Glutathione transferase (VIT_19s0093g00190) in Vitis vinifera

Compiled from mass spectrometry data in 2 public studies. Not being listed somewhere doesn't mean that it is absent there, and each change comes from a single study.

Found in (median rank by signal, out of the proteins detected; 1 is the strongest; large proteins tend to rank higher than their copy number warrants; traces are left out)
• berry skin (Vitis vinifera with Vitis labrusca)	rank 20 of 820 (1 study)
• berry skin	rank 300 of 940 (1 study)

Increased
• veraison vs pre-veraison, in berry mesocarp of Niagara Rosada grapevine: 69-fold (n=3)
• post-veraison vs pre-veraison, in berry mesocarp of Niagara Rosada grapevine: 71-fold (n=3)